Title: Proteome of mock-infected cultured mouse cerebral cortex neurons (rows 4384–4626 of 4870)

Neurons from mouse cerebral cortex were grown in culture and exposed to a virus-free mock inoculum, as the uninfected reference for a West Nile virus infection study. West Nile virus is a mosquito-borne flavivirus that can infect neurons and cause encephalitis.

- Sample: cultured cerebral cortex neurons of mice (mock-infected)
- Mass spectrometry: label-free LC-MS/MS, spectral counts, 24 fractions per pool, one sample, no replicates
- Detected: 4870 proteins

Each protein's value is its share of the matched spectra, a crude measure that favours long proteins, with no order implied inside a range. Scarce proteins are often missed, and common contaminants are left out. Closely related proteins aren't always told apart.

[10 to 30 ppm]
{"gene": "Aar2", "name": "Protein AAR2 homolog"}
{"gene": "Abhd17b", "name": "Alpha/beta hydrolase domain-containing protein 17B"}
{"gene": "Acp6", "name": "Lysophosphatidic acid phosphatase type 6"}
{"gene": "Adnp2", "name": "Activity-dependent neuroprotector homeobox protein 2"}
{"gene": "Ag2", "name": "Uncharacterized protein C11orf96 homolog"}
{"gene": "Agpat5", "name": "1-acyl-sn-glycerol-3-phosphate acyltransferase epsilon"}
{"gene": "Amot", "name": "Angiomotin"}
{"gene": "Ank1", "name": "Ankyrin-1"}
{"gene": "Ankrd13d", "name": "Ankyrin repeat domain-containing protein 13D"}
{"gene": "Ap4s1", "name": "AP-4 complex subunit sigma-1"}
{"gene": "Aptx", "name": "Aprataxin"}
{"gene": "Arf6", "name": "ADP-ribosylation factor 6"}
{"gene": "Arhgap17", "name": "Rho GTPase-activating protein 17"}
{"gene": "Atf6b", "name": "Cyclic AMP-dependent transcription factor ATF-6 beta"}
{"gene": "Atp2a1/Atp2a2", "name": "Sarcoplasmic/endoplasmic reticulum calcium ATPase 1"}
{"gene": "Atpaf1", "name": "ATP synthase mitochondrial F1 complex assembly factor 1"}
{"gene": "Aup1", "name": "Lipid droplet-regulating VLDL assembly factor AUP1"}
{"gene": "Bles03", "name": "UPF0696 protein C11orf68 homolog"}
{"gene": "Bloc1s4", "name": "Biogenesis of lysosome-related organelles complex 1 subunit 4"}
{"gene": "Bmi1", "name": "Polycomb complex protein BMI-1"}
{"gene": "Bpgm", "name": "Bisphosphoglycerate mutase"}
{"gene": "Cacna1b", "name": "Voltage-dependent N-type calcium channel subunit alpha-1B"}
{"gene": "Cacul1", "name": "CDK2-associated and cullin domain-containing protein 1"}
{"gene": "Calb2", "name": "Calretinin"}
{"gene": "Ccnh", "name": "Cyclin-H"}
{"gene": "Cdc26", "name": "Anaphase-promoting complex subunit CDC26"}
{"gene": "Cdh10", "name": "Cadherin-10"}
{"gene": "Cdk5rap2", "name": "CDK5 regulatory subunit-associated protein 2"}
{"gene": "Cdk5rap3", "name": "CDK5 regulatory subunit-associated protein 3"}
{"gene": "Cdr2", "name": "Cerebellar degeneration-related protein 2"}
{"gene": "Chaf1a", "name": "Chromatin assembly factor 1 subunit A"}
{"gene": "Chkb", "name": "Choline/ethanolamine kinase"}
{"gene": "Chmp3", "name": "Charged multivesicular body protein 3"}
{"gene": "Chst2", "name": "Carbohydrate sulfotransferase 2"}
{"gene": "Chuk", "name": "Inhibitor of nuclear factor kappa-B kinase subunit alpha"}
{"gene": "Cisd2", "name": "CDGSH iron-sulfur domain-containing protein 2"}
{"gene": "Clec16a", "name": "Protein CLEC16A"}
{"gene": "Cmpk2", "name": "UMP-CMP kinase 2, mitochondrial"}
{"gene": "Cmss1", "name": "Protein CMSS1"}
{"gene": "Cnot4", "name": "CCR4-NOT transcription complex subunit 4"}
{"gene": "Cobl", "name": "Protein cordon-bleu"}
{"gene": "Cox11", "name": "Cytochrome c oxidase assembly protein COX11, mitochondrial"}
{"gene": "Crcp", "name": "DNA-directed RNA polymerase III subunit RPC9"}
{"gene": "Dbndd1", "name": "Dysbindin domain-containing protein 1"}
{"gene": "Dck", "name": "Deoxycytidine kinase"}
{"gene": "Dcp1b", "name": "mRNA-decapping enzyme 1B"}
{"gene": "Ddx49", "name": "Probable ATP-dependent RNA helicase DDX49"}
{"gene": "Decr2", "name": "Peroxisomal 2,4-dienoyl-CoA reductase [(3E)-enoyl-CoA-producing]"}
{"gene": "Dennd5b", "name": "DENN domain-containing protein 5B"}
{"gene": "Dffa", "name": "DNA fragmentation factor subunit alpha"}
{"gene": "Dhcr7", "name": "7-dehydrocholesterol reductase"}
{"gene": "Dmtn", "name": "Dematin"}
{"gene": "Dnal1", "name": "Dynein axonemal light chain 1"}
{"gene": "Dpm1", "name": "Dolichol-phosphate mannosyltransferase subunit 1"}
{"gene": "Dsp", "name": "Desmoplakin"}
{"gene": "Dvl3", "name": "Segment polarity protein dishevelled homolog DVL-3"}
{"gene": "Eef2k", "name": "Eukaryotic elongation factor 2 kinase"}
{"gene": "Eif1", "name": "Eukaryotic translation initiation factor 1"}
{"gene": "Elovl2", "name": "Very long chain fatty acid elongase 2"}
{"gene": "Enox1", "name": "Ecto-NOX disulfide-thiol exchanger 1"}
{"gene": "Ercc5", "name": "DNA excision repair protein ERCC-5"}
{"gene": "Ext2", "name": "Exostosin-2"}
{"gene": "Fam241b", "name": "Protein FAM241B"}
{"gene": "Fastkd5", "name": "FAST kinase domain-containing protein 5, mitochondrial"}
{"gene": "Fbf1", "name": "Fas-binding factor 1"}
{"gene": "Fbxo11", "name": "F-box only protein 11"}
{"gene": "Fbxo38", "name": "F-box only protein 38"}
{"gene": "Fdx1", "name": "Adrenodoxin, mitochondrial"}
{"gene": "Fnbp1", "name": "Formin-binding protein 1"}
{"gene": "Foxj3", "name": "Forkhead box protein J3"}
{"gene": "Frrs1l", "name": "DOMON domain-containing protein FRRS1L"}
{"gene": "Gab1", "name": "GRB2-associated-binding protein 1"}
{"gene": "Gab2", "name": "GRB2-associated-binding protein 2"}
{"gene": "Gabarapl2", "name": "Gamma-aminobutyric acid receptor-associated protein-like 2"}
{"gene": "Gabra3", "name": "Gamma-aminobutyric acid receptor subunit alpha-3"}
{"gene": "Ggct", "name": "Gamma-glutamylcyclotransferase"}
{"gene": "Gnpda2", "name": "Glucosamine-6-phosphate deaminase 2"}
{"gene": "Gnpnat1", "name": "Glucosamine 6-phosphate N-acetyltransferase"}
{"gene": "Gnptab", "name": "N-acetylglucosamine-1-phosphotransferase subunits alpha/beta"}
{"gene": "Golim4", "name": "Golgi integral membrane protein 4"}
{"gene": "Grik3", "name": "Glutamate receptor ionotropic, kainate 3"}
{"gene": "Hexb", "name": "Beta-hexosaminidase subunit beta"}
{"gene": "Hspa1l", "name": "Heat shock 70 kDa protein 1-like"}
{"gene": "Inpp5b", "name": "Type II inositol 1,4,5-trisphosphate 5-phosphatase"}
{"gene": "Inppl1", "name": "Phosphatidylinositol 3,4,5-trisphosphate 5-phosphatase 2"}
{"gene": "Ints15", "name": "Integrator complex subunit 15"}
{"gene": "Kdm5a", "name": "Lysine-specific demethylase 5A"}
{"gene": "Kdm6b", "name": "Lysine-specific demethylase 6B"}
{"gene": "Kifc1", "name": "Kinesin-like protein KIFC1"}
{"gene": "Kifc3", "name": "Kinesin-like protein KIFC3"}
{"gene": "Klhdc2", "name": "Kelch domain-containing protein 2"}
{"gene": "Lrif1", "name": "Ligand-dependent nuclear receptor-interacting factor 1"}
{"gene": "Lrrc49", "name": "Leucine-rich repeat-containing protein 49"}
{"gene": "Lrrc8a", "name": "Volume-regulated anion channel subunit LRRC8A"}
{"gene": "Lsamp", "name": "Limbic system-associated membrane protein"}
{"gene": "Mapk14", "name": "Mitogen-activated protein kinase 14"}
{"gene": "Mapk8ip1", "name": "C-Jun-amino-terminal kinase-interacting protein 1"}
{"gene": "Marchf6", "name": "E3 ubiquitin-protein ligase MARCHF6"}
{"gene": "Mast3", "name": "Microtubule-associated serine/threonine-protein kinase 3"}
{"gene": "Matcap1", "name": "Microtubule-associated tyrosine carboxypeptidase 1"}
{"gene": "Max", "name": "Protein max"}
{"gene": "Mcrs1", "name": "Microspherule protein 1"}
{"gene": "Med12l/Med12", "name": "Mediator of RNA polymerase II transcription subunit 12-like protein"}
{"gene": "Med29", "name": "Mediator of RNA polymerase II transcription subunit 29"}
{"gene": "Med31", "name": "Mediator of RNA polymerase II transcription subunit 31"}
{"gene": "Med7", "name": "Mediator of RNA polymerase II transcription subunit 7"}
{"gene": "Mgat4b", "name": "Alpha-1,3-mannosyl-glycoprotein 4-beta-N-acetylglucosaminyltransferase B"}
{"gene": "Mib2", "name": "E3 ubiquitin-protein ligase MIB2"}
{"gene": "Mink1", "name": "Misshapen-like kinase 1"}
{"gene": "Mpp1", "name": "55 kDa erythrocyte membrane protein"}
{"gene": "Mre11", "name": "Double-strand break repair protein MRE11"}
{"gene": "Mrnip", "name": "MRN complex-interacting protein"}
{"gene": "Mrpl2", "name": "Large ribosomal subunit protein uL2m"}
{"gene": "Mrpl20", "name": "Large ribosomal subunit protein bL20m"}
{"gene": "Mrpl22", "name": "Large ribosomal subunit protein uL22m"}
{"gene": "Mrps18c", "name": "Small ribosomal subunit protein bS18m"}
{"gene": "Msantd4", "name": "Myb/SANT-like DNA-binding domain-containing protein 4"}
{"gene": "Mtg1", "name": "Mitochondrial ribosome-associated GTPase 1"}
{"gene": "Mto1", "name": "5-taurinomethyluridine-[tRNA] synthase subunit MTO1, mitochondrial"}
{"gene": "Myh11", "name": "Myosin-11"}
{"gene": "Ncaph2", "name": "Condensin-2 complex subunit H2"}
{"gene": "Ncoa3", "name": "Nuclear receptor coactivator 3"}
{"gene": "Ndufaf4", "name": "NADH dehydrogenase [ubiquinone] 1 alpha subcomplex assembly factor 4"}
{"gene": "Ndufaf5", "name": "Arginine-hydroxylase NDUFAF5, mitochondrial"}
{"gene": "Nf2", "name": "Merlin"}
{"gene": "Nfatc2ip", "name": "NFATC2-interacting protein"}
{"gene": "Nip7", "name": "60S ribosome subunit biogenesis protein NIP7 homolog"}
{"gene": "Npc2", "name": "NPC intracellular cholesterol transporter 2"}
{"gene": "Nr2f2", "name": "COUP transcription factor 2"}
{"gene": "Ntpcr", "name": "Cancer-related nucleoside-triphosphatase homolog"}
{"gene": "Ntrk3", "name": "NT-3 growth factor receptor"}
{"gene": "Nuak1", "name": "NUAK family SNF1-like kinase 1"}
{"gene": "Nyap2", "name": "Neuronal tyrosine-phosphorylated phosphoinositide-3-kinase adapter 2"}
{"gene": "Oard1", "name": "ADP-ribose glycohydrolase OARD1"}
{"gene": "Ogfod1", "name": "Prolyl 3-hydroxylase OGFOD1"}
{"gene": "Oscp1", "name": "Protein OSCP1"}
{"gene": "P10404", "name": "MLV-related proviral Env polyprotein"}
{"gene": "P3h1", "name": "Prolyl 3-hydroxylase 1"}
{"gene": "Paat", "name": "ATPase PAAT"}
{"gene": "Paxip1", "name": "PAX-interacting protein 1"}
{"gene": "Pdlim4", "name": "PDZ and LIM domain protein 4"}
{"gene": "Phactr4", "name": "Phosphatase and actin regulator 4"}
{"gene": "Phf8", "name": "Histone lysine demethylase PHF8"}
{"gene": "Pi4kb", "name": "Phosphatidylinositol 4-kinase beta"}
{"gene": "Pias4", "name": "E3 SUMO-protein ligase PIAS4"}
{"gene": "Pign", "name": "GPI ethanolamine phosphate transferase 1"}
{"gene": "Pithd1", "name": "PITH domain-containing protein 1"}
{"gene": "Pnck", "name": "Calcium/calmodulin-dependent protein kinase type 1B"}
{"gene": "Pold3", "name": "DNA polymerase delta subunit 3"}
{"gene": "Pole3", "name": "DNA polymerase epsilon subunit 3"}
{"gene": "Polr1e", "name": "DNA-directed RNA polymerase I subunit RPA49"}
{"gene": "Pon2", "name": "Serum paraoxonase/arylesterase 2"}
{"gene": "Pou3f2", "name": "POU domain, class 3, transcription factor 2"}
{"gene": "Ppm1l", "name": "Protein phosphatase 1L"}
{"gene": "Ppox", "name": "Protoporphyrinogen oxidase"}
{"gene": "Prickle1", "name": "Prickle-like protein 1"}
{"gene": "Prim2", "name": "DNA primase large subunit"}
{"gene": "Prkd3", "name": "Serine/threonine-protein kinase D3"}
{"gene": "Prmt8", "name": "Protein arginine N-methyltransferase 8"}
{"gene": "Psmg2", "name": "Proteasome assembly chaperone 2"}
{"gene": "Ptcd1", "name": "Pentatricopeptide repeat-containing protein 1, mitochondrial"}
{"gene": "Rab30", "name": "Ras-related protein Rab-30"}
{"gene": "Rab9b", "name": "Ras-related protein Rab-9B"}
{"gene": "Rasl2-9/Ran", "name": "GTP-binding nuclear protein Ran, testis-specific isoform"}
{"gene": "Rbm34", "name": "RNA-binding protein 34"}
{"gene": "Reps2", "name": "RalBP1-associated Eps domain-containing protein 2"}
{"gene": "Rer1", "name": "Protein RER1"}
{"gene": "Rhof", "name": "Rho-related GTP-binding protein RhoF"}
{"gene": "Rhog", "name": "Rho-related GTP-binding protein RhoG"}
{"gene": "Riok2", "name": "Serine/threonine-protein kinase RIO2"}
{"gene": "Riok3", "name": "Serine/threonine-protein kinase RIO3"}
{"gene": "Rnf181", "name": "E3 ubiquitin-protein ligase RNF181"}
{"gene": "Rnf220", "name": "E3 ubiquitin-protein ligase Rnf220"}
{"gene": "Rp2", "name": "Protein XRP2"}
{"gene": "Rpf1", "name": "Ribosome production factor 1"}
{"gene": "Rps6ka2", "name": "Ribosomal protein S6 kinase alpha-2"}
{"gene": "Rundc3b", "name": "RUN domain-containing protein 3B"}
{"gene": "Rwdd4", "name": "RWD domain-containing protein 4"}
{"gene": "Sall1", "name": "Sal-like protein 1"}
{"gene": "Samd14", "name": "Sterile alpha motif domain-containing protein 14"}
{"gene": "Saysd1", "name": "SAYSvFN domain-containing protein 1"}
{"gene": "Scrt1", "name": "Transcriptional repressor scratch 1"}
{"gene": "Sdf2l1", "name": "Stromal cell-derived factor 2-like protein 1"}
{"gene": "Selenbp1/Selenbp2", "name": "Methanethiol oxidase"}
{"gene": "Selenot", "name": "Thioredoxin reductase-like selenoprotein T"}
{"gene": "Sema4c", "name": "Semaphorin-4C"}
{"gene": "Serpine2", "name": "Glia-derived nexin"}
{"gene": "Sfxn5", "name": "Sideroflexin-5"}
{"gene": "Sirt6", "name": "NAD-dependent protein deacylase sirtuin-6"}
{"gene": "Slain1", "name": "SLAIN motif-containing protein 1"}
{"gene": "Slc38a10", "name": "Solute carrier family 38 member 10"}
{"gene": "Smarcal1", "name": "SWI/SNF-related matrix-associated actin-dependent regulator of chromatin subfamily A-like protein 1"}
{"gene": "Smn1", "name": "Survival motor neuron protein"}
{"gene": "Snrpf", "name": "Small nuclear ribonucleoprotein F"}
{"gene": "Sos2", "name": "Son of sevenless homolog 2"}
{"gene": "Sox2", "name": "Transcription factor SOX-2"}
{"gene": "Sox6", "name": "Transcription factor SOX-6"}
{"gene": "Spg11", "name": "Spatacsin"}
{"gene": "Srp9", "name": "Signal recognition particle 9 kDa protein"}
{"gene": "Steep1", "name": "STING ER exit protein"}
{"gene": "Stxbp3", "name": "Syntaxin-binding protein 3"}
{"gene": "Sumf2", "name": "Inactive C-alpha-formylglycine-generating enzyme 2"}
{"gene": "Taf7", "name": "Transcription initiation factor TFIID subunit 7"}
{"gene": "Tars2", "name": "Threonine--tRNA ligase, mitochondrial"}
{"gene": "Tbc1d4", "name": "TBC1 domain family member 4"}
{"gene": "Tdrd7", "name": "Tudor domain-containing protein 7"}
{"gene": "Tefm", "name": "Transcription elongation factor, mitochondrial"}
{"gene": "Tex2", "name": "Testis-expressed protein 2"}
{"gene": "Tfb1m", "name": "Dimethyladenosine transferase 1, mitochondrial"}
{"gene": "Timm10b", "name": "Mitochondrial import inner membrane translocase subunit Tim10 B"}
{"gene": "Tm9sf1", "name": "Transmembrane 9 superfamily member 1"}
{"gene": "Tmem128", "name": "Transmembrane protein 128"}
{"gene": "Tmem263", "name": "Transmembrane protein 263"}
{"gene": "Tnrc18", "name": "Trinucleotide repeat-containing gene 18 protein"}
{"gene": "Tor1aip2", "name": "Torsin-1A-interacting protein 2, isoform IFRG15"}
{"gene": "Traf4", "name": "TNF receptor-associated factor 4"}
{"gene": "Traf6", "name": "TNF receptor-associated factor 6"}
{"gene": "Trim56", "name": "E3 ubiquitin-protein ligase TRIM56"}
{"gene": "Trip13", "name": "Pachytene checkpoint protein 2 homolog"}
{"gene": "Trip4", "name": "Activating signal cointegrator 1"}
{"gene": "Tuba4a", "name": "Tubulin alpha-4A chain"}
{"gene": "Tuba8", "name": "Tubulin alpha-8 chain"}
{"gene": "Ubac1", "name": "Ubiquitin-associated domain-containing protein 1"}
{"gene": "Ube2e1", "name": "Ubiquitin-conjugating enzyme E2 E1"}
{"gene": "Ube2e2/Ube2e3", "name": "Ubiquitin-conjugating enzyme E2 E2"}
{"gene": "Ube2h", "name": "Ubiquitin-conjugating enzyme E2 H"}
{"gene": "Ubn1", "name": "Ubinuclein-1"}
{"gene": "Uevld", "name": "Ubiquitin-conjugating enzyme E2 variant 3"}
{"gene": "Ugcg", "name": "Ceramide glucosyltransferase"}
{"gene": "Ulk1/Ulk2", "name": "Serine/threonine-protein kinase ULK1"}
{"gene": "Usp12", "name": "Ubiquitin carboxyl-terminal hydrolase 12"}
{"gene": "Uvssa", "name": "UV-stimulated scaffold protein A"}
{"gene": "Vamp3", "name": "Vesicle-associated membrane protein 3"}
{"gene": "Wwp1", "name": "NEDD4-like E3 ubiquitin-protein ligase WWP1"}
{"gene": "Yeats2", "name": "YEATS domain-containing protein 2"}
{"gene": "Zdhhc13", "name": "Palmitoyltransferase ZDHHC13"}
{"gene": "Znf131", "name": "Zinc finger protein 131"}
{"gene": "Znf24", "name": "Zinc finger protein 24"}
{"gene": "Znf346", "name": "Zinc finger protein 346"}
{"gene": "Znf787", "name": "Zinc finger protein 787"}
{"gene": "Znf827", "name": "Zinc finger protein 827"}
{"gene": "Znf830", "name": "Zinc finger protein 830"}
{"gene": "Zwilch", "name": "Protein zwilch homolog"}